**RNA-binding protein Y14 (Tb927.7.1170), Trypanosoma brucei [Tb927.7.1170:mRNA-p1]**

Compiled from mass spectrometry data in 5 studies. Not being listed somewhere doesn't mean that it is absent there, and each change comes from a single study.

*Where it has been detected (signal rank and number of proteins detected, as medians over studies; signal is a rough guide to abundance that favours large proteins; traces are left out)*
- bloodstream form — rank 1700 of 3900 (1 study)
- cultured cells — rank 2200 of 3700 (3 studies, 1200 to 2500)

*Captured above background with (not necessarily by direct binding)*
- Y14-TurboID pull-down vs parental control — streptavidin pull-downs from soluble fraction of Trypanosoma brucei procyclic cells — quantified only in Y14 (n=2)